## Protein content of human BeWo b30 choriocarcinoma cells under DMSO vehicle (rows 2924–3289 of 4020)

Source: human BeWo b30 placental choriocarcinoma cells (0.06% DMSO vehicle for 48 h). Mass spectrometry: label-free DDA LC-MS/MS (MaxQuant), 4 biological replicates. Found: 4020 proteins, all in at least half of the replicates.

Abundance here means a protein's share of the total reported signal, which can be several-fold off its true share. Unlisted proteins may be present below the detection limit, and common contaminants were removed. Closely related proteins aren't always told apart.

gene	accession	abundance (ppm)
DOCK2	Q92608	9.8
EAF1	Q96JC9	9.7
EAPP	Q56P03	9.7
TCF3	P15923	9.7
ERGIC3	Q9Y282	9.7
DHX29	Q7Z478	9.7
CREM	Q03060	9.7
CETN3	O15182	9.7
AARSD1	Q9BTE6	9.7
KCMF1	Q9P0J7	9.6
ARL1	P40616	9.6
TRIM71	Q2Q1W2	9.6
LENG1	Q96BZ8	9.5
AKR1B10	O60218	9.5
DMAC2L	Q99766	9.5
POU2F2	P09086	9.5
COX20	Q5RI15	9.5
SNX27	Q96L92	9.5
CNOT7	Q9UIV1	9.5
LMO7	Q8WWI1	9.5
RPUSD2	Q8IZ73	9.4
NDUFB9	Q9Y6M9	9.4
SETX	Q7Z333	9.4
STUB1	Q9UNE7	9.4
NCLN	Q969V3	9.4
ARHGEF2	Q92974	9.4
CCDC137	Q6PK04	9.4
PUS7L	Q9H0K6	9.4
GET4	Q7L5D6	9.4
UBE2B	P63146	9.4
PHRF1	Q9P1Y6	9.4
SDHAF4	Q5VUM1	9.3
RPRD1A	Q96P16	9.3
AGK	Q53H12	9.3
MGAT5	Q09328	9.3
Mgu	P10746	9.3
ELP1	O95163	9.3
COX19	Q49B96	9.3
PALM3	A6NDB9	9.3
MIER1	Q8N108	9.3
CFAP36	Q96G28	9.3
ATG16L1	Q676U5	9.2
OTUD4	Q01804	9.2
ANAPC16	Q96DE5	9.2
CNOT10	Q9H9A5	9.2
FAM162A	Q96A26	9.2
GNAI1	P63096	9.2
ACAP1	Q15027	9.2
EIF2B2	P49770	9.2
STRBP	Q96SI9	9.2
ERLIN1	O75477	9.2
MEX3C	Q5U5Q3	9.1
MAFF	Q9ULX9	9.1
ZNF219	Q9P2Y4	9.1
SMAD4	Q13485	9.1
PFKFB2	O60825	9.1
TMX3	Q96JJ7	9.1
DICER1	Q9UPY3	9.1
R3HDM1	Q15032	9.1
TMEM43	Q9BTV4	9.1
BLTP1	Q2LD37	9.1
RBM28	Q9NW13	9.1
RUFY1	Q96T51	9.1
MBNL3	Q9NUK0	9.1
SPC25	Q9HBM1	9.1
SMAD2	Q15796	9.1
MIS12	Q9H081	9.1
MYO6	Q9UM54	9.1
ZGPAT	Q8N5A5	9
RPS19BP1	Q86WX3	9
ERBIN	Q96RT1	9
RNASET2	O00584	9
UTP3	Q9NQZ2	9
MASTL	Q96GX5	9
RBBP9	O75884	9
CENPQ	Q7L2Z9	9
PPP4R1	Q8TF05	9
NCOR1	O75376	8.9
COPS7A	Q9UBW8	8.9
SURF4	O15260	8.9
XRCC4	Q13426	8.9
MAP2K1	Q02750	8.9
CEP170B	Q9Y4F5	8.9
BAZ1A	Q9NRL2	8.9
CPPED1	Q9BRF8	8.9
ABHD12	Q8N2K0	8.9
ARIH1	Q9Y4X5	8.8
PPP2R5E	Q16537	8.8
UBL5	Q9BZL1	8.8
MECR	Q9BV79	8.8
MRPL23	Q16540	8.8
RNF214	Q8ND24	8.8
BCL2L12	Q9HB09	8.8
KRAS	P01116	8.8
HIKESHI	Q53FT3	8.8
MBP	P02686	8.7
PAK4	O96013	8.7
SVIP	Q8NHG7	8.7
CEMIP2	Q9UHN6	8.7
SCAF1	Q9H7N4	8.7
C19orf53	Q9UNZ5	8.7
OSGEP	Q9NPF4	8.6
ISCA1	Q9BUE6	8.6
DCTN6	O00399	8.6
RALB	P11234	8.6
RABGGTB	P53611	8.6
PAGR1	Q9BTK6	8.6
BLOC1S1	P78537	8.6
NDUFB5	O43674	8.6
NHS	Q6T4R5	8.6
CMC2	Q9NRP2	8.6
COMMD2	Q86X83	8.6
LGALS3BP	Q08380	8.6
ACO1	P21399	8.5
MTRR	Q9UBK8	8.5
GGA1	Q9UJY5	8.5
DTNBP1	Q96EV8	8.5
AARS2	Q5JTZ9	8.5
RBMXL1	Q96E39	8.5
CELF1	Q92879	8.5
CLMP	Q9H6B4	8.5
OSBPL8	Q9BZF1	8.5
RASSF2	P50749	8.5
CMAS	Q8NFW8	8.5
HSD17B12	Q53GQ0	8.5
RP9	Q8TA86	8.5
RRP1	P56182	8.5
ERGIC1	Q969X5	8.5
NEMF	O60524	8.4
ADISSP	Q9GZN8	8.4
PPWD1	Q96BP3	8.4
MRPS2	Q9Y399	8.4
PPIP5K2	O43314	8.4
DHCR24	Q15392	8.4
WAPL	Q7Z5K2	8.4
RPL26L1	Q9UNX3	8.4
GFER	P55789	8.4
GTF2E1	P29083	8.3
MPHOSPH8	Q99549	8.3
CPSF4	O95639	8.3
HEATR1	Q9H583	8.3
SRC	P12931	8.3
RFC5	P40937	8.3
NCOA3	Q9Y6Q9	8.3
DARS2	Q6PI48	8.3
ZNF114	Q8NC26	8.3
TAF4	O00268	8.3
GCDH	Q92947	8.3
ANKRD36B	Q8N2N9	8.2
ATP5IF1	Q9UII2	8.2
CPNE3	O75131	8.2
IFT27	Q9BW83	8.2
DPP9	Q86TI2	8.2
RBM6	P78332	8.2
PUM3	Q15397	8.2
TXLNG	Q9NUQ3	8.2
GSTM3	P21266	8.1
MGA	Q8IWI9	8.1
HACL1	Q9UJ83	8.1
SETD2	Q9BYW2	8.1
MTX2	O75431	8.1
FOXO1	Q12778	8.1
ASCC2	Q9H1I8	8.1
C19orf25	Q9UFG5	8.1
VPS36	Q86VN1	8.1
MRPS17	Q9Y2R5	8.1
DDX56	Q9NY93	8.1
MPI	P34949	8.1
RBM34	P42696	8
CENPC	Q03188	8
MAGT1	Q9H0U3	8
ATF1	P18846	8
INIP	Q9NRY2	8
BCAT2	O15382	7.9
FXR2	P51116	7.9
CASC3	O15234	7.9
CIZ1	Q9ULV3	7.9
NT5C	Q8TCD5	7.9
FNTA	P49354	7.9
FAM117B	Q6P1L5	7.9
ZNRF2	Q8NHG8	7.9
YJU2	Q9BW85	7.8
NSMCE4A	Q9NXX6	7.8
ESRP1	Q6NXG1	7.8
SMIM15	Q7Z3B0	7.8
TM9SF2	Q99805	7.8
TNIP1	Q15025	7.8
ASPSCR1	Q9BZE9	7.8
ARRB1	P49407	7.8
NBPF15	Q8N660	7.8
RBM4B	Q9BQ04	7.7
MAPKAPK2	P49137	7.7
MRTFB	Q9ULH7	7.7
ASPH	Q12797	7.7
IMPA1	P29218	7.7
DDX39A	O00148	7.7
FBXL5	Q9UKA1	7.7
DYNC2H1	Q8NCM8	7.7
PTPA	Q15257	7.7
AP2A2	O94973	7.7
MRPL14	Q6P1L8	7.7
ARHGAP8	P85298	7.7
NOL12	Q9UGY1	7.7
TEAD1	P28347	7.7
DIMT1	Q9UNQ2	7.6
MFF	Q9GZY8	7.6
WDR75	Q8IWA0	7.6
DMAC2	Q9NW81	7.6
ILVBL	A1L0T0	7.6
TMX2	Q9Y320	7.6
HDAC1	Q13547	7.6
TAP1	Q03518	7.5
AKAP5	P24588	7.5
DHX16	O60231	7.5
SPOUT1	Q5T280	7.5
CRYBG2	Q8N1P7	7.5
CNOT2	Q9NZN8	7.5
PCYT2	Q99447	7.5
SEL1L	Q9UBV2	7.4
STXBP3	O00186	7.4
C18orf32	Q8TCD1	7.4
HMGN3	Q15651	7.4
UBE2Z	Q9H832	7.4
PTS	Q03393	7.4
NAA20	P61599	7.4
PPP1R21	Q6ZMI0	7.4
PTRH2	Q9Y3E5	7.4
MYLK	Q15746	7.4
LRSAM1	Q6UWE0	7.4
TCF12	Q99081	7.3
COL4A1	P02462	7.3
CHD1	O14646	7.3
SMARCAD1	Q9H4L7	7.3
SEC61A1	P61619	7.3
NLE1	Q9NVX2	7.3
HBS1L	Q9Y450	7.3
ATP6V1C1	P21283	7.3
STX16	O14662	7.3
RHOG	P84095	7.3
ZNF143	P52747	7.2
VPS37C	A5D8V6	7.2
RAB6D	Q53S08	7.2
SRGAP2	O75044	7.2
SORD	Q00796	7.2
DGKZ	Q13574	7.2
TAF12	Q16514	7.2
VTI1A	Q96AJ9	7.2
NMRAL1	Q9HBL8	7.2
SIN3B	O75182	7.2
RANBP9	Q96S59	7.2
MAP1S	Q66K74	7.2
HERPUD1	Q15011	7.2
VEZF1	Q14119	7.2
RBIS	Q8N0T1	7.1
SUGP2	Q8IX01	7.1
PPM1F	P49593	7.1
FAM98A	Q8NCA5	7.1
CHURC1	Q8WUH1	7.1
NAV1	Q8NEY1	7.1
GSTZ1	O43708	7.1
NEB	P20929	7.1
SEC11A	P67812	7.1
SHROOM2	Q13796	7
PSMG2	Q969U7	7
JADE3	Q92613	7
RUFY3	Q7L099	7
CHD8	Q9HCK8	7
SLC12A8	A0AV02	7
ESS2	Q96DF8	7
DLG3	Q92796	7
PSMD5	Q16401	7
DCK	P27707	6.9
TPRN	Q4KMQ1	6.9
GBE1	Q04446	6.9
ACAT2	Q9BWD1	6.9
C6orf132	Q5T0Z8	6.9
MRPS5	P82675	6.9
SCPEP1	Q9HB40	6.9
ZNF512B	Q96KM6	6.9
GATB	O75879	6.9
RPL22L1	Q6P5R6	6.9
PES1	O00541	6.8
PJA2	O43164	6.8
RMDN1	Q96DB5	6.8
TAF7	Q15545	6.8
EXOSC5	Q9NQT4	6.8
ZBTB8OS	Q8IWT0	6.8
THUMPD3	Q9BV44	6.8
DTD1	Q8TEA8	6.8
BRD2	P25440	6.8
TMEM9	Q9P0T7	6.8
NDE1	Q9NXR1	6.8
SLC25A1	P53007	6.8
CAPN2	P17655	6.8
NSRP1	Q9H0G5	6.8
TBCD	Q9BTW9	6.7
ADRM1	Q16186	6.7
AGRN	O00468	6.7
ATAD3A	Q9NVI7	6.7
VAV2	P52735	6.7
EXOSC3	Q9NQT5	6.7
TTC9C	Q8N5M4	6.7
MIEF1	L0R8F8	6.7
TRAPPC8	Q9Y2L5	6.6
BLMH	Q13867	6.6
DCTN3	O75935	6.6
TP53RK	Q96S44	6.6
TM9SF3	Q9HD45	6.6
THOC6	Q86W42	6.6
MORC3	Q14149	6.6
IMP3	Q9NV31	6.6
DDX52	Q9Y2R4	6.6
OTUD5	Q96G74	6.6
DCTD	P32321	6.6
CCNT1	O60563	6.6
RABGEF1	Q9UJ41	6.6
FYB1	O15117	6.6
TRIP12	Q14669	6.6
IPO8	O15397	6.6
MTMR12	Q9C0I1	6.6
SIAE	Q9HAT2	6.5
CHMP2B	Q9UQN3	6.5
SMARCA2	P51531	6.5
AKAP17A	Q02040	6.5
SLX9	Q9NSI2	6.5
PDE4DIP	Q5VU43	6.5
SPARC	P09486	6.5
CRACDL	Q6NV74	6.5
MAPK3	P27361	6.5
GRN	P28799	6.5
HMGCR	P04035	6.5
RAB4A	P20338	6.5
STEEP1	Q9H5V9	6.5
CTBP1	Q13363	6.5
NRAS	P01111	6.4
HDHD3	Q9BSH5	6.4
CCDC25	Q86WR0	6.4
VTCN1	Q7Z7D3	6.4
MLLT1	Q03111	6.4
RGS10	O43665	6.4
NDUFA6	P56556	6.4
DIS3	Q9Y2L1	6.4
OSBPL3	Q9H4L5	6.3
DMAP1	Q9NPF5	6.3
KIF20A	O95235	6.3
SURF6	O75683	6.3
SEC24B	O95487	6.3
PKN2	Q16513	6.3
ZNF330	Q9Y3S2	6.3
MAD2L1	Q13257	6.3
NIP7	Q9Y221	6.2
FAT2	Q9NYQ8	6.2
ARHGAP21	Q5T5U3	6.2
CERS2	Q96G23	6.2
KIF23	Q02241	6.2
STARD10	Q9Y365	6.2
NUDCD1	Q96RS6	6.2
PLCB3	Q01970	6.2
MECP2	P51608	6.2
PRR12	Q9ULL5	6.2
PREB	Q9HCU5	6.2
TNPO3	Q9Y5L0	6.2
CTSH	P09668	6.2
S100A14	Q9HCY8	6.2
PAXBP1	Q9Y5B6	6.2
MAP2K6	P52564	6.2